**Pseudomonas putida Acetyltransferase, GNAT family (PP_0541) [Q88QF3]**

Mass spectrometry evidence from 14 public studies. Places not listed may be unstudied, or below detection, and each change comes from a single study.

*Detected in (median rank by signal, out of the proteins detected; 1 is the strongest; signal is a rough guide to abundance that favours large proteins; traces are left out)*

* cultured cells — no. 590 of 2000 (14 studies, middle half 420 to 780)

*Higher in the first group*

* fleQ deletion vs parent strain — engineered Pseudomonas putida KT2440 strain 2162 cells — 1.5x (n=4)
* acetate vs glucose as carbon source — Pseudomonas putida KT2440 wild-type strain cultures — 2.5x (n=3)
* evolved strain LSM1 vs parental strain JE3692, both in glucose minimal medium — cells of engineered Pseudomonas putida KT2440 strains — 1.9x (n=4)
* 24 h vs 8 h in deepwell plates — Pseudomonas putida KT2440 engineered strain 2595 — 1.6x (n=3)
* 48 h vs 8 h in deepwell plates — Pseudomonas putida KT2440 engineered strain 2595 — 1.7x (n=3)
* 48 h vs 8 h in tubes — Pseudomonas putida KT2440 engineered strain 2595 — 3.2x (n=3)
* CRISPRi PP_0368+PP_0751+PP_4189 vs control strain — Pseudomonas putida KT2440 CRISPRi strains engineered for isoprenol production — 1.9x (n=3)
* CRISPRi PP_0751+PP_0814+PP_4189 vs control strain — Pseudomonas putida KT2440 CRISPRi strains engineered for isoprenol production — 1.6x (n=3)
* CRISPRi PP_0812+PP_0813+PP_0814 vs control strain — Pseudomonas putida KT2440 CRISPRi strains engineered for isoprenol production — 1.7x (n=3)

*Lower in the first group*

* p-coumarate added to D-alanine and L-malate vs D-alanine and L-malate alone — engineered Pseudomonas putida KT2440 strain grown in M9 minimal medium — 1.6x (n=3)
* isoprenol vs no isoprenol — Pseudomonas putida KT2440 strain HGL0496 cultured in M9 glucose medium — 2.5x (n=3)
* isoprenol vs no isoprenol — Pseudomonas putida KT2440 strain HGL0638 cultured in M9 glucose medium — 3.9x (n=3)
* CRISPRi of PP_0812, PP_4189 vs control strain — Pseudomonas putida KT2440 isoprenol-producing CRISPRi strains — 2.1x (n=3)
* CRISPRi of PP_0813, PP_0814, PP_1769 vs control strain — Pseudomonas putida KT2440 isoprenol-producing CRISPRi strains — 2.3x (n=3)
* CRISPRi of PP_0813, PP_0814 vs control strain — Pseudomonas putida KT2440 isoprenol-producing CRISPRi strains — 1.7x (n=3)
* CRISPRi of PP_0813, PP_1769, PP_4189 vs control strain — Pseudomonas putida KT2440 isoprenol-producing CRISPRi strains — 2x (n=3)
* CRISPRi PP_0751+PP_1317 vs control strain — Pseudomonas putida KT2440 CRISPRi strains engineered for isoprenol production — 1.9x (n=3)
* CRISPRi PP_0812+PP_0815+PP_2136 vs control strain — Pseudomonas putida KT2440 CRISPRi strains engineered for isoprenol production — 1.6x (n=3)
* CRISPRi PP_0812+PP_2136 vs control strain — Pseudomonas putida KT2440 CRISPRi strains engineered for isoprenol production — 1.6x (n=3)
* 0.5 uM PQQ vs DMSO, start-phase culture — Pseudomonas putida KT2440 cells — 2.3x (n=4)
* 50 uM PQQ vs DMSO, start-phase culture — Pseudomonas putida KT2440 cells — 2.2x (n=4)
* acetate-evolved clone vs parental strain, both grown in 100 mM acetate — genome-reduced Pseudomonas putida KT2440 SEM1.4 cells grown on acetate minimal medium — 3x (n=4)
* gacA E197K and fabB L77P double mutant vs parental strain, both grown in 100 mM acetate — genome-reduced Pseudomonas putida KT2440 SEM1.4 cells grown on acetate minimal medium — 2.1x (n=4)